**PH domain-containing protein (PF3D7_1141300) in Plasmodium falciparum [Q8IHV2]**

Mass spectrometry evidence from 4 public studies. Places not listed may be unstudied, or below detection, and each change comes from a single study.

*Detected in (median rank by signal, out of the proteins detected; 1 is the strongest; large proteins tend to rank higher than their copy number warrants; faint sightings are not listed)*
* gametocytes; #670 of 4300 (1 study)
* asexual blood stage (Plasmodium falciparum with Homo sapiens); #1800 of 5900 (1 study)
* cultured cells; #1500 of 3800 (2 studies, 930 to 2000)
* cultured cells (Plasmodium falciparum with Homo sapiens); #1400 of 2500 (1 study)

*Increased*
* GID1 knockout vs wild type [Plasmodium falciparum parasites in cultured human red blood cells, whole cell lysate]: 1.8-fold (n=5)
* GID2 knockout vs wild type [Plasmodium falciparum parasites in cultured human red blood cells, whole cell lysate]: 3.6-fold (n=5)